MTA2, Uncharacterized protein, Cavia porcellus [H0VQP4]

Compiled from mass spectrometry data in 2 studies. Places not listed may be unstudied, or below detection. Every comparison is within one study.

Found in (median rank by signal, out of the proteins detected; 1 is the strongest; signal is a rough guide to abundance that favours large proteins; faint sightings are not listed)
retina	#380 of 6600 (1 study)
choroid	#1200 of 6700 (1 study)
sclera	#1700 of 6100 (1 study)

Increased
left ventricle free wall of guinea pig hearts | aortic constriction plus isoproterenol heart failure vs sham control | 1.3-fold (n=4)